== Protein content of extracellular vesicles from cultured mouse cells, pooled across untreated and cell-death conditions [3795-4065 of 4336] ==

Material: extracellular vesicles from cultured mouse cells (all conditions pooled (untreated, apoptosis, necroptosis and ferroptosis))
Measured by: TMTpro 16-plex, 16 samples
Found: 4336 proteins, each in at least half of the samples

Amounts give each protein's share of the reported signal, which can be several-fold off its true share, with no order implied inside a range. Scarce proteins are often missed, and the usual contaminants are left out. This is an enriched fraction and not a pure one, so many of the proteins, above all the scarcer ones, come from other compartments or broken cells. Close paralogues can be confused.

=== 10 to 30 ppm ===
{"gene": "Ak3", "protein": "GTP:AMP phosphotransferase AK3, mitochondrial", "usual location": "mitochondrion"}
{"gene": "Akap10", "protein": "A-kinase anchor protein 10, mitochondrial", "usual location": "mitochondrion and membrane"}
{"gene": "Aldh3a2", "protein": "Aldehyde dehydrogenase family 3 member A2", "usual location": "membrane and microsome membrane"}
{"gene": "Apbb2", "protein": "Amyloid beta precursor protein binding family B member 2", "usual location": "endoplasmic reticulum and Golgi"}
{"gene": "Arl6ip4", "protein": "ADP-ribosylation factor-like protein 6-interacting protein 4", "usual location": "nucleus and nucleolus"}
{"gene": "Atp5f1d", "protein": "ATP synthase F(1) complex subunit delta, mitochondrial", "usual location": "mitochondrion"}
{"gene": "Becn1", "protein": "Beclin-1", "usual location": "cytoplasm and Golgi"}
{"gene": "Bop1", "protein": "Ribosome biogenesis protein BOP1", "usual location": "nucleus and nucleolus"}
{"gene": "Camkmt", "protein": "Calmodulin-lysine N-methyltransferase", "usual location": "cytoplasm and nucleus"}
{"gene": "Casd1", "protein": "N-acetylneuraminate (7)9-O-acetyltransferase", "usual location": "Golgi"}
{"gene": "Cd1d2/Cd1d1", "protein": "Antigen-presenting glycoprotein CD1d2", "usual location": "cell membrane and endosome membrane"}
{"gene": "Cdk17", "protein": "Cyclin-dependent kinase 17", "usual location": ""}
{"gene": "Cdk19", "protein": "Cyclin-dependent kinase 19", "usual location": "cytoplasm and perinuclear region"}
{"gene": "Champ1", "protein": "Chromosome alignment-maintaining phosphoprotein 1", "usual location": "nucleus and chromosome"}
{"gene": "Chek1", "protein": "Serine/threonine-protein kinase Chk1", "usual location": "nucleus and chromosome"}
{"gene": "Cldn9/Cldn6", "protein": "Claudin-9", "usual location": "cell junction and tight junction"}
{"gene": "Commd8", "protein": "COMM domain-containing protein 8", "usual location": "cytoplasm and nucleus"}
{"gene": "Ctu1", "protein": "Cytoplasmic tRNA 2-thiolation protein 1", "usual location": "cytoplasm"}
{"gene": "Ddost", "protein": "Dolichyl-diphosphooligosaccharide--protein glycosyltransferase 48 kDa subunit", "usual location": "endoplasmic reticulum"}
{"gene": "Dhrs7", "protein": "Dehydrogenase/reductase SDR family member 7", "usual location": "endoplasmic reticulum"}
{"gene": "Dnttip2", "protein": "Deoxynucleotidyltransferase terminal-interacting protein 2", "usual location": "nucleus and nucleolus"}
{"gene": "Dtymk", "protein": "Thymidylate kinase", "usual location": ""}
{"gene": "Ep300/Crebbp", "protein": "Histone acetyltransferase p300", "usual location": "cytoplasm and nucleus"}
{"gene": "Evc", "protein": "EvC complex member EVC", "usual location": "cell membrane and cytoplasm"}
{"gene": "Evi5", "protein": "Ecotropic viral integration site 5 protein", "usual location": "nucleus and cytoplasm"}
{"gene": "Fam234b", "protein": "Protein FAM234B", "usual location": "membrane and Golgi"}
{"gene": "Fbxl2/Fbxl20", "protein": "F-box/LRR-repeat protein 2", "usual location": "membrane"}
{"gene": "Fv1", "protein": "Friend virus susceptibility protein 1", "usual location": ""}
{"gene": "Gins2", "protein": "DNA replication complex GINS protein PSF2", "usual location": "nucleus and chromosome"}
{"gene": "Gps2", "protein": "G protein pathway suppressor 2", "usual location": "nucleus and mitochondrion"}
{"gene": "Grn", "protein": "Progranulin", "usual location": "secreted and lysosome"}
{"gene": "Gss", "protein": "Glutathione synthetase", "usual location": ""}
{"gene": "Hdac7", "protein": "Histone deacetylase 7", "usual location": "nucleus and cytoplasm"}
{"gene": "Hdac8", "protein": "Histone deacetylase 8", "usual location": "nucleus and chromosome"}
{"gene": "Hmmr", "protein": "Hyaluronan mediated motility receptor", "usual location": "cell surface and cytoplasm"}
{"gene": "Hps5", "protein": "BLOC-2 complex member HPS5", "usual location": "cytoplasm and cytosol"}
{"gene": "Htt", "protein": "Huntingtin", "usual location": "cytoplasm and nucleus"}
{"gene": "Hus1", "protein": "Checkpoint protein HUS1", "usual location": "nucleus and cytoplasm"}
{"gene": "Ifnar2", "protein": "Interferon alpha/beta receptor 2", "usual location": "cell membrane and secreted"}
{"gene": "Inpp4a", "protein": "Inositol polyphosphate-4-phosphatase type I A", "usual location": "early endosome membrane and recycling endosome membrane"}
{"gene": "Ints11", "protein": "Integrator complex subunit 11", "usual location": "nucleus and cytoplasm"}
{"gene": "Ints9", "protein": "Integrator complex subunit 9", "usual location": "nucleus and cytoplasm"}
{"gene": "Ipo8", "protein": "Importin-8", "usual location": "cytoplasm and nucleus"}
{"gene": "Isyna1", "protein": "Inositol-3-phosphate synthase 1", "usual location": "cytoplasm"}
{"gene": "Kcmf1", "protein": "E3 ubiquitin-protein ligase KCMF1", "usual location": "cytoplasm and late endosome"}
{"gene": "Knstrn", "protein": "Small kinetochore-associated protein", "usual location": "nucleus and chromosome"}
{"gene": "Lamb2", "protein": "Laminin subunit beta-2", "usual location": "secreted and extracellular space"}
{"gene": "Lifr", "protein": "Leukemia inhibitory factor receptor", "usual location": "cell membrane and secreted"}
{"gene": "Lsm11", "protein": "U7 snRNA-associated Sm-like protein LSm11", "usual location": "nucleus"}
{"gene": "Map3k6", "protein": "Mitogen-activated protein kinase kinase kinase 6", "usual location": ""}
{"gene": "Mapk14", "protein": "Mitogen-activated protein kinase 14", "usual location": "cytoplasm and nucleus"}
{"gene": "Mblac2", "protein": "Acyl-coenzyme A thioesterase MBLAC2", "usual location": "endoplasmic reticulum and cell membrane"}
{"gene": "Mphosph10", "protein": "U3 small nucleolar ribonucleoprotein protein MPP10", "usual location": "nucleus and nucleolus"}
{"gene": "Nadk2", "protein": "NAD kinase 2, mitochondrial", "usual location": "mitochondrion"}
{"gene": "Nagk", "protein": "N-acetyl-D-glucosamine kinase", "usual location": ""}
{"gene": "Nat2", "protein": "Arylamine N-acetyltransferase 2", "usual location": "cytoplasm"}
{"gene": "Nceh1", "protein": "Neutral cholesterol ester hydrolase 1", "usual location": "cell membrane and microsome"}
{"gene": "Nf2", "protein": "Merlin", "usual location": "cell membrane and cell projection"}
{"gene": "Npm3", "protein": "Nucleoplasmin-3", "usual location": "nucleus and nucleolus"}
{"gene": "Nt5c", "protein": "5'(3')-deoxyribonucleotidase, cytosolic type", "usual location": "cytoplasm"}
{"gene": "Nup37", "protein": "Nucleoporin Nup37", "usual location": "chromosome and centromere"}
{"gene": "Odc1", "protein": "Ornithine decarboxylase", "usual location": ""}
{"gene": "Paxip1", "protein": "PAX-interacting protein 1", "usual location": "nucleus and chromosome"}
{"gene": "Pde2a", "protein": "cGMP-dependent 3',5'-cyclic phosphodiesterase", "usual location": "cytoplasm and mitochondrion"}
{"gene": "Pheta2", "protein": "Sesquipedalian-2", "usual location": "early endosome and recycling endosome"}
{"gene": "Plbd2", "protein": "Putative phospholipase B-like 2", "usual location": "lysosome"}
{"gene": "Plekho2", "protein": "Pleckstrin homology domain-containing family O member 2", "usual location": ""}
{"gene": "Plxna3", "protein": "Plexin-A3", "usual location": "cell membrane"}
{"gene": "Polr1b", "protein": "DNA-directed RNA polymerase I subunit RPA2", "usual location": "nucleus and nucleolus"}
{"gene": "Polr1f", "protein": "DNA-directed RNA polymerase I subunit RPA43", "usual location": "nucleus and nucleolus"}
{"gene": "Ppm1g", "protein": "Protein phosphatase 1G", "usual location": "nucleus and membrane"}
{"gene": "Ppp2r5c", "protein": "Serine/threonine-protein phosphatase 2A 56 kDa regulatory subunit gamma isoform", "usual location": "nucleus and chromosome"}
{"gene": "Pwp2", "protein": "Periodic tryptophan protein 2 homolog", "usual location": "nucleus and nucleolus"}
{"gene": "Q91WD4", "protein": "UPF0415 protein C7orf25 homolog", "usual location": ""}
{"gene": "Rbm10", "protein": "RNA-binding protein 10", "usual location": "nucleus"}
{"gene": "Rgs19", "protein": "Regulator of G-protein signaling 19", "usual location": "membrane"}
{"gene": "Rhbdf2", "protein": "Inactive rhomboid protein 2", "usual location": "endoplasmic reticulum"}
{"gene": "Rlig1", "protein": "RNA ligase 1", "usual location": ""}
{"gene": "Runx2/Runx3", "protein": "Runt-related transcription factor 2", "usual location": "nucleus and cytoplasm"}
{"gene": "Safb2", "protein": "Scaffold attachment factor B2", "usual location": "cytoplasm and nucleus"}
{"gene": "Scrn1", "protein": "Secernin-1", "usual location": "cytoplasm"}
{"gene": "Sec24a", "protein": "Protein transport protein Sec24A", "usual location": "cytoplasmic vesicle and copii-coated vesicle membrane"}
{"gene": "Secisbp2l", "protein": "Selenocysteine insertion sequence-binding protein 2-like", "usual location": ""}
{"gene": "Serpinb6b", "protein": "NK13", "usual location": ""}
{"gene": "Sesn2", "protein": "Sestrin-2", "usual location": "cytoplasm"}
{"gene": "Sin3b", "protein": "Paired amphipathic helix protein Sin3b", "usual location": "nucleus"}
{"gene": "Slc35f6", "protein": "Solute carrier family 35 member F6", "usual location": "mitochondrion and lysosome"}
{"gene": "Stard13", "protein": "StAR-related lipid transfer protein 13", "usual location": "cytoplasm and membrane"}
{"gene": "Stard3", "protein": "StAR-related lipid transfer protein 3", "usual location": "late endosome membrane"}
{"gene": "Stx17", "protein": "Syntaxin-17", "usual location": "endoplasmic reticulum and smooth endoplasmic reticulum membrane"}
{"gene": "Stx18", "protein": "Syntaxin-18", "usual location": "endoplasmic reticulum and Golgi"}
{"gene": "Suox", "protein": "Sulfite oxidase, mitochondrial", "usual location": "mitochondrion"}
{"gene": "Taf15", "protein": "TAF15 RNA polymerase II, TATA box binding protein (TBP)-associated factor", "usual location": ""}
{"gene": "Tnfrsf26", "protein": "Tumor necrosis factor receptor superfamily member 26", "usual location": "membrane"}
{"gene": "Trmt1l", "protein": "tRNA (guanine(27)-N(2))-dimethyltransferase", "usual location": "nucleus and nucleolus"}
{"gene": "Trpm7", "protein": "Transient receptor potential cation channel subfamily M member 7", "usual location": "cell membrane and cytoplasmic vesicle membrane"}
{"gene": "Tsfm", "protein": "Elongation factor Ts, mitochondrial", "usual location": "mitochondrion"}
{"gene": "Tti1", "protein": "TELO2-interacting protein 1 homolog", "usual location": "cytoplasm"}
{"gene": "Urb2", "protein": "URB2 ribosome biogenesis 2 homolog (S. cerevisiae)", "usual location": ""}
{"gene": "Vipas39", "protein": "Spermatogenesis-defective protein 39 homolog", "usual location": "cytoplasm and cytoplasmic vesicle"}
{"gene": "Vwa8", "protein": "von Willebrand factor A domain-containing protein 8", "usual location": "mitochondrion"}
{"gene": "Wdr45", "protein": "WD repeat domain phosphoinositide-interacting protein 4", "usual location": "preautophagosomal structure and cytoplasm"}
{"gene": "Xpo6", "protein": "Exportin-6", "usual location": "nucleus and cytoplasm"}
{"gene": "Yap1", "protein": "Transcriptional coactivator YAP1", "usual location": "cytoplasm and nucleus"}
{"gene": "Yipf5", "protein": "Protein YIPF5", "usual location": "Golgi and cytoplasmic vesicle"}
{"gene": "Zc3h7a", "protein": "Zinc finger CCCH type containing 7 A", "usual location": ""}
{"gene": "Znf598", "protein": "E3 ubiquitin-protein ligase ZNF598", "usual location": "cytoplasm and cytosol"}
{"gene": "Znf638", "protein": "Zinc finger protein 638", "usual location": "nucleus"}

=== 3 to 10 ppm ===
{"gene": "Abcd3", "protein name": "ATP-binding cassette sub-family D member 3", "usual location": "peroxisome"}
{"gene": "Acp2", "protein name": "Lysosomal acid phosphatase", "usual location": "lysosome"}
{"gene": "Actr8", "protein name": "Actin-related protein 8", "usual location": "nucleus and chromosome"}
{"gene": "Ankrd52", "protein name": "Serine/threonine-protein phosphatase 6 regulatory ankyrin repeat subunit C", "usual location": ""}
{"gene": "Ap4b1", "protein name": "AP-4 complex subunit beta-1", "usual location": "Golgi"}
{"gene": "Ap4s1", "protein name": "AP-4 complex subunit sigma-1", "usual location": "Golgi"}
{"gene": "Ap5z1", "protein name": "AP-5 complex subunit zeta-1", "usual location": "cytoplasm and nucleus"}
{"gene": "Appl1", "protein name": "DCC-interacting protein 13-alpha", "usual location": "early endosome membrane and nucleus"}
{"gene": "Arg1", "protein name": "Arginase-1", "usual location": "cytoplasm and cytoplasmic granule"}
{"gene": "Arl5a", "protein name": "ADP-ribosylation factor-like protein 5A", "usual location": ""}
{"gene": "Armcx2", "protein name": "Armadillo repeat-containing X-linked protein 2", "usual location": "mitochondrion"}
{"gene": "Arrdc3", "protein name": "Arrestin domain-containing protein 3", "usual location": "cytoplasm and cell membrane"}
{"gene": "Atg2b", "protein name": "Autophagy-related protein 2 homolog B", "usual location": "preautophagosomal structure membrane and lipid droplet"}
{"gene": "Bloc1s2", "protein name": "Biogenesis of lysosome-related organelles complex 1 subunit 2", "usual location": "cytoplasm and cytoskeleton"}
{"gene": "Bola1", "protein name": "BolA-like protein 1", "usual location": "mitochondrion"}
{"gene": "Cab39l", "protein name": "Calcium-binding protein 39-like", "usual location": ""}
{"gene": "Calhm2", "protein name": "Calcium homeostasis modulator protein 2", "usual location": "cell membrane"}
{"gene": "Carnmt1", "protein name": "Carnosine N-methyltransferase", "usual location": "cytoplasm and cytosol"}
{"gene": "Ccdc69", "protein name": "Coiled-coil domain-containing protein 69", "usual location": "cytoplasm and cytoskeleton"}
{"gene": "Cdk16", "protein name": "Cyclin-dependent kinase 16", "usual location": "cytoplasm and cytoplasmic vesicle"}
{"gene": "Cdk7", "protein name": "Cyclin-dependent kinase 7", "usual location": "nucleus and cytoplasm"}
{"gene": "Chd2", "protein name": "Chromodomain-helicase-DNA-binding protein 2", "usual location": "nucleus"}
{"gene": "Ciao2b", "protein name": "Cytosolic iron-sulfur assembly component 2B", "usual location": "nucleus and cytoplasm"}
{"gene": "Clasrp", "protein name": "CLK4-associating serine/arginine rich protein", "usual location": "nucleus and nucleoplasm"}
{"gene": "Cops5", "protein name": "COP9 signalosome complex subunit 5", "usual location": "cytoplasm and cytosol"}
{"gene": "Cps1", "protein name": "Carbamoyl-phosphate synthase [ammonia], mitochondrial", "usual location": "mitochondrion and nucleus"}
{"gene": "Cpt2", "protein name": "Carnitine O-palmitoyltransferase 2, mitochondrial", "usual location": "mitochondrion"}
{"gene": "Crbn", "protein name": "Protein cereblon", "usual location": "cytoplasm and nucleus"}
{"gene": "Crlf2", "protein name": "Cytokine receptor-like factor 2", "usual location": "cell membrane and secreted"}
{"gene": "Crlf3", "protein name": "Cytokine receptor-like factor 3", "usual location": "cytoplasm"}
{"gene": "Crtap", "protein name": "Cartilage-associated protein", "usual location": "secreted and extracellular space"}
{"gene": "Cryzl1", "protein name": "Quinone oxidoreductase-like protein 1", "usual location": "early endosome"}
{"gene": "Cstf1", "protein name": "Cleavage stimulation factor subunit 1", "usual location": "nucleus"}
{"gene": "Ctdp1", "protein name": "RNA polymerase II subunit A C-terminal domain phosphatase", "usual location": "nucleus and cytoplasm"}
{"gene": "Dctn5", "protein name": "Dynactin subunit 5", "usual location": "cytoplasm and cytoskeleton"}
{"gene": "Ddx51", "protein name": "ATP-dependent RNA helicase DDX51", "usual location": "nucleus and nucleolus"}
{"gene": "Dennd2b", "protein name": "DENN domain-containing protein 2B", "usual location": "cytoplasm and cell cortex"}
{"gene": "Dgcr2", "protein name": "Integral membrane protein DGCR2/IDD", "usual location": "membrane"}
{"gene": "Dnajc10", "protein name": "DnaJ homolog subfamily C member 10", "usual location": "endoplasmic reticulum"}
{"gene": "Dstyk", "protein name": "Dual serine/threonine and tyrosine protein kinase", "usual location": "cytoplasm and cell membrane"}
{"gene": "Dus2", "protein name": "tRNA-dihydrouridine(20) synthase [NAD(P)+]-like", "usual location": "cytoplasm and endoplasmic reticulum"}
{"gene": "Dvl1", "protein name": "Segment polarity protein dishevelled homolog DVL-1", "usual location": "cell membrane and cytoplasm"}
{"gene": "Eif1ad", "protein name": "Probable RNA-binding protein EIF1AD", "usual location": "nucleus"}
{"gene": "Eif3j1/Eif3j2", "protein name": "Eukaryotic translation initiation factor 3 subunit J-A", "usual location": "cytoplasm"}
{"gene": "Ell", "protein name": "RNA polymerase II elongation factor ELL", "usual location": "nucleus and cajal body"}
{"gene": "Elp6", "protein name": "Elongator complex protein 6", "usual location": "cytoplasm and nucleus"}
{"gene": "Eml2", "protein name": "Echinoderm microtubule-associated protein-like 2", "usual location": "cytoplasm and cytoskeleton"}
{"gene": "Fam193a", "protein name": "Protein FAM193A", "usual location": ""}
{"gene": "Fbxw11/Btrc", "protein name": "F-box/WD repeat-containing protein 11", "usual location": "cytoplasm and nucleus"}
{"gene": "Fkbp11", "protein name": "Peptidyl-prolyl cis-trans isomerase FKBP11", "usual location": "membrane"}
{"gene": "Fto", "protein name": "Alpha-ketoglutarate-dependent dioxygenase FTO", "usual location": "nucleus and cytoplasm"}
{"gene": "Galnt12", "protein name": "Polypeptide N-acetylgalactosaminyltransferase 12", "usual location": "Golgi"}
{"gene": "Git2", "protein name": "ARF GTPase-activating protein GIT2", "usual location": ""}
{"gene": "Gk/Gk2", "protein name": "Glycerol kinase", "usual location": "mitochondrion and nucleus"}
{"gene": "Golga4", "protein name": "Golgin subfamily A member 4", "usual location": "cytoplasm and Golgi"}
{"gene": "Gtf3c2", "protein name": "General transcription factor 3C polypeptide 2", "usual location": "nucleus"}
{"gene": "Gtf3c4", "protein name": "General transcription factor 3C polypeptide 4", "usual location": "nucleus"}
{"gene": "Gvin1", "protein name": "Interferon-induced very large GTPase 1", "usual location": "cytoplasm and cytosol"}
{"gene": "Hps3", "protein name": "BLOC-2 complex member HPS3", "usual location": "cytoplasm and cytosol"}
{"gene": "Ift25", "protein name": "Intraflagellar transport protein 25 homolog", "usual location": "cell projection and cilium"}
{"gene": "Ift27", "protein name": "Intraflagellar transport protein 27 homolog", "usual location": "cell projection and cilium"}
{"gene": "IntS13", "protein name": "Integrator complex subunit 13", "usual location": "nucleus and cytoplasm"}
{"gene": "Iws1", "protein name": "Protein IWS1 homolog", "usual location": "nucleus"}
{"gene": "Kbtbd8", "protein name": "Kelch repeat and BTB domain-containing protein 8", "usual location": "cytoplasm and cytoskeleton"}
{"gene": "Kif2c", "protein name": "Kinesin-like protein KIF2C", "usual location": "cytoplasm and cytoskeleton"}
{"gene": "L2hgdh", "protein name": "L-2-hydroxyglutarate dehydrogenase, mitochondrial", "usual location": "mitochondrion"}
{"gene": "Lrig1", "protein name": "Leucine-rich repeats and immunoglobulin-like domains protein 1", "usual location": "cell membrane"}
{"gene": "Lrp8", "protein name": "Low-density lipoprotein receptor-related protein 8", "usual location": "cell membrane and secreted"}
{"gene": "Lrrc8e", "protein name": "Volume-regulated anion channel subunit LRRC8E", "usual location": "cell membrane and endoplasmic reticulum"}
{"gene": "Map1a", "protein name": "Microtubule-associated protein 1A", "usual location": "cytoplasm and cytoskeleton"}
{"gene": "Marveld1", "protein name": "MARVEL domain-containing protein 1", "usual location": "cell membrane and nucleus"}
{"gene": "Mcrip1", "protein name": "Mapk-regulated corepressor-interacting protein 1", "usual location": "nucleus and cytoplasm"}
{"gene": "Me2", "protein name": "NAD-dependent malic enzyme, mitochondrial", "usual location": "mitochondrion"}
{"gene": "Mecr", "protein name": "Enoyl-[acyl-carrier-protein] reductase, mitochondrial", "usual location": "mitochondrion"}
{"gene": "Mettl9", "protein name": "Protein-L-histidine N-pros-methyltransferase", "usual location": "endoplasmic reticulum and mitochondrion"}
{"gene": "Mkrn2", "protein name": "E3 ubiquitin-protein ligase makorin-2", "usual location": "cytoplasm and nucleus"}
{"gene": "Mrpl3", "protein name": "Large ribosomal subunit protein uL3m", "usual location": "mitochondrion"}
{"gene": "Mrpl45", "protein name": "Large ribosomal subunit protein mL45", "usual location": "mitochondrion"}
{"gene": "Mrps9", "protein name": "Small ribosomal subunit protein uS9m", "usual location": "mitochondrion"}
{"gene": "Mthfd1l", "protein name": "Monofunctional C1-tetrahydrofolate synthase, mitochondrial", "usual location": "mitochondrion"}
{"gene": "Mthfr", "protein name": "Methylenetetrahydrofolate reductase (NADPH)", "usual location": ""}
{"gene": "Myd88", "protein name": "Myeloid differentiation primary response protein MyD88", "usual location": "cytoplasm and nucleus"}
{"gene": "N4bp1", "protein name": "NEDD4-binding protein 1", "usual location": "cytoplasm and cytosol"}
{"gene": "Nagpa", "protein name": "N-acetylglucosamine-1-phosphodiester alpha-N-acetylglucosaminidase", "usual location": "Golgi"}
{"gene": "Nat10", "protein name": "RNA cytidine acetyltransferase", "usual location": "nucleus and nucleolus"}
{"gene": "Ncapd3", "protein name": "Condensin-2 complex subunit D3", "usual location": "nucleus"}
{"gene": "Ndufv1", "protein name": "NADH dehydrogenase [ubiquinone] flavoprotein 1, mitochondrial", "usual location": "mitochondrion"}
{"gene": "Nelfa", "protein name": "Negative elongation factor A", "usual location": "nucleus"}
{"gene": "Ngdn", "protein name": "Neuroguidin", "usual location": "nucleus and nucleolus"}
{"gene": "Nkap/Nkapl", "protein name": "NF-kappa-B-activating protein", "usual location": "nucleus"}
{"gene": "Nln", "protein name": "Neurolysin, mitochondrial", "usual location": "mitochondrion and cytoplasm"}
{"gene": "Nop10", "protein name": "H/ACA ribonucleoprotein complex subunit 3", "usual location": "nucleus and nucleolus"}
{"gene": "Nrbp1", "protein name": "Nuclear receptor-binding protein", "usual location": "cytoplasm and cell cortex"}
{"gene": "Nrde2", "protein name": "Nuclear exosome regulator NRDE2", "usual location": "nucleus and nucleolus"}
{"gene": "Nsun5", "protein name": "28S rRNA (cytosine-C(5))-methyltransferase", "usual location": "nucleus and nucleolus"}
{"gene": "Nt5c3b", "protein name": "7-methylguanosine phosphate-specific 5'-nucleotidase", "usual location": "cytoplasm"}
{"gene": "Ntpcr", "protein name": "Cancer-related nucleoside-triphosphatase homolog", "usual location": ""}
{"gene": "Nufip1", "protein name": "FMR1-interacting protein NUFIP1", "usual location": "nucleus"}
{"gene": "Oas1a", "protein name": "2'-5'-oligoadenylate synthase 1A", "usual location": "cytoplasm and mitochondrion"}
{"gene": "Pakap", "protein name": "PALM2-AKAP2 fusion protein", "usual location": "apical cell membrane"}
{"gene": "Parg", "protein name": "Poly(ADP-ribose) glycohydrolase", "usual location": "nucleus"}
{"gene": "Parp10", "protein name": "Protein mono-ADP-ribosyltransferase PARP10", "usual location": "cytoplasm and nucleus"}
{"gene": "Pgrmc1", "protein name": "Membrane-associated progesterone receptor component 1", "usual location": "microsome membrane and endoplasmic reticulum"}
{"gene": "Phf5a", "protein name": "PHD finger-like domain-containing protein 5A", "usual location": "nucleus"}
{"gene": "Pibf1", "protein name": "Progesterone immunomodulatory binding factor 1", "usual location": ""}
{"gene": "Plekha2", "protein name": "Pleckstrin homology domain-containing family A member 2", "usual location": "cytoplasm and cell membrane"}
{"gene": "Plekhg3", "protein name": "Pleckstrin homology domain-containing family G member 3", "usual location": "cytoplasm and cytoskeleton"}
{"gene": "Plekhj1", "protein name": "Pleckstrin homology domain-containing family J member 1", "usual location": ""}
{"gene": "Plpbp", "protein name": "Pyridoxal phosphate homeostasis protein", "usual location": ""}
{"gene": "Pmpca", "protein name": "Mitochondrial-processing peptidase subunit alpha", "usual location": "mitochondrion"}
{"gene": "Poldip3", "protein name": "Polymerase delta-interacting protein 3", "usual location": "nucleus and cytoplasm"}
{"gene": "Polr2g", "protein name": "DNA-directed RNA polymerase II subunit RPB7", "usual location": "nucleus"}
{"gene": "Ppp1r9b", "protein name": "Neurabin-2", "usual location": "cytoplasm and cytoskeleton"}
{"gene": "Ppp4r3a", "protein name": "Serine/threonine-protein phosphatase 4 regulatory subunit 3A", "usual location": "cytoplasm and cytoskeleton"}
{"gene": "Ppp6r1", "protein name": "Serine/threonine-protein phosphatase 6 regulatory subunit 1", "usual location": "cytoplasm"}
{"gene": "Prepl", "protein name": "Prolyl endopeptidase-like", "usual location": "cytoplasm and cytosol"}
{"gene": "Ptpn1", "protein name": "Tyrosine-protein phosphatase non-receptor type 1", "usual location": "endoplasmic reticulum"}
{"gene": "Ptpn13", "protein name": "Tyrosine-protein phosphatase non-receptor type 13", "usual location": "cytoplasm and cytoskeleton"}
{"gene": "Ptpn21", "protein name": "Tyrosine-protein phosphatase non-receptor type 21", "usual location": "cytoplasm and cytoskeleton"}
{"gene": "R3hcc1", "protein name": "R3H and coiled-coil domain-containing protein 1", "usual location": ""}
{"gene": "Rabl6", "protein name": "Rab-like protein 6", "usual location": "nucleus and cytoplasm"}
{"gene": "Rc3h1/Rc3h2", "protein name": "Roquin-1", "usual location": "cytoplasm and p-body"}
{"gene": "Rhot1/Rhot2", "protein name": "Mitochondrial Rho GTPase 1", "usual location": "mitochondrion"}
{"gene": "Rnasel", "protein name": "2-5A-dependent ribonuclease", "usual location": "cytoplasm and mitochondrion"}
{"gene": "Rnf11", "protein name": "RING finger protein 11", "usual location": "early endosome and recycling endosome"}
{"gene": "Rnf115", "protein name": "E3 ubiquitin-protein ligase RNF115", "usual location": "cytoplasm and cytoplasmic vesicle"}
{"gene": "Rufy3", "protein name": "Protein RUFY3", "usual location": "cytoplasm and endomembrane system"}
{"gene": "Sac3d1", "protein name": "SAC3 domain-containing protein 1", "usual location": "cytoplasm and cytoskeleton"}
{"gene": "Sar1a", "protein name": "Small COPII coat GTPase SAR1A", "usual location": "endoplasmic reticulum and Golgi"}
{"gene": "Septin6", "protein name": "Septin-6", "usual location": "cytoplasm and cytoskeleton"}
{"gene": "Sestd1", "protein name": "SEC14 domain and spectrin repeat-containing protein 1", "usual location": ""}
{"gene": "Shq1", "protein name": "Protein SHQ1 homolog", "usual location": "cytoplasm and cytosol"}
{"gene": "Sidt2", "protein name": "SID1 transmembrane family member 2", "usual location": "lysosome and cell membrane"}
{"gene": "Sirt2", "protein name": "NAD-dependent protein deacetylase sirtuin-2", "usual location": "nucleus and cytoplasm"}
{"gene": "Slc10a7", "protein name": "Sodium/bile acid cotransporter 7", "usual location": "cell membrane and endoplasmic reticulum"}
{"gene": "Slc12a6", "protein name": "Solute carrier family 12 member 6", "usual location": "cell membrane and basolateral cell membrane"}
{"gene": "Slc2a9", "protein name": "Solute carrier family 2, facilitated glucose transporter member 9", "usual location": "basolateral cell membrane and apical cell membrane"}
{"gene": "Slc30a5", "protein name": "Proton-coupled zinc antiporter SLC30A5", "usual location": "Golgi and cytoplasmic vesicle"}
{"gene": "Slc4a8", "protein name": "Electroneutral sodium bicarbonate exchanger 1", "usual location": "cell membrane and apical cell membrane"}
{"gene": "Slu7", "protein name": "Pre-mRNA-splicing factor SLU7", "usual location": "nucleus and cytoplasm"}
{"gene": "Spry2", "protein name": "Protein sprouty homolog 2", "usual location": "cytoplasm and cytoskeleton"}
{"gene": "St3gal1", "protein name": "CMP-N-acetylneuraminate-beta-galactosamide-alpha-2,3-sialyltransferase 1", "usual location": "Golgi and secreted"}
{"gene": "Stk38l", "protein name": "Serine/threonine-protein kinase 38-like", "usual location": "cytoplasm and cytoskeleton"}
{"gene": "Stk4", "protein name": "Serine/threonine-protein kinase 4", "usual location": "cytoplasm and nucleus"}
{"gene": "Stxbp5", "protein name": "Syntaxin-binding protein 5", "usual location": "cytoplasm and cell membrane"}
{"gene": "Taok2", "protein name": "Serine/threonine-protein kinase TAO2", "usual location": "cytoplasmic vesicle membrane and cytoplasm"}
{"gene": "Tdrd7", "protein name": "Tudor domain-containing protein 7", "usual location": "cytoplasm"}
{"gene": "Tmem115", "protein name": "Transmembrane protein 115", "usual location": "Golgi"}
{"gene": "Tnk2", "protein name": "Activated CDC42 kinase 1", "usual location": "cell membrane and nucleus"}
{"gene": "Tnrc6b", "protein name": "Trinucleotide repeat-containing gene 6B protein", "usual location": "cytoplasm and p-body"}
{"gene": "Txndc17", "protein name": "Thioredoxin domain-containing protein 17", "usual location": "cytoplasm"}
{"gene": "Tyk2", "protein name": "Non-receptor tyrosine-protein kinase TYK2", "usual location": ""}
{"gene": "Usp19", "protein name": "Ubiquitin carboxyl-terminal hydrolase 19", "usual location": "endoplasmic reticulum"}
{"gene": "Utp23", "protein name": "rRNA-processing protein UTP23 homolog", "usual location": "nucleus and nucleolus"}
{"gene": "Vps53", "protein name": "Vacuolar protein sorting-associated protein 53 homolog", "usual location": "Golgi and endosome membrane"}
{"gene": "Vps9d1", "protein name": "VPS9 domain-containing protein 1", "usual location": ""}
{"gene": "Wapl", "protein name": "Wings apart-like protein homolog", "usual location": "nucleus and chromosome"}
{"gene": "Yars2", "protein name": "Tyrosine--tRNA ligase, mitochondrial", "usual location": "mitochondrion"}
{"gene": "Zfyve1", "protein name": "Zinc finger FYVE domain-containing protein 1", "usual location": "Golgi and endoplasmic reticulum"}
{"gene": "Zfyve9", "protein name": "Zinc finger FYVE domain-containing protein", "usual location": ""}
{"gene": "Znf740/Znf32", "protein name": "Zinc finger protein 740", "usual location": "nucleus"}
{"gene": "Znrf2", "protein name": "E3 ubiquitin-protein ligase ZNRF2", "usual location": "endosome membrane and lysosome"}
{"gene": "Zswim8", "protein name": "Zinc finger SWIM domain-containing protein 8", "usual location": "cytoplasm and cytosol"}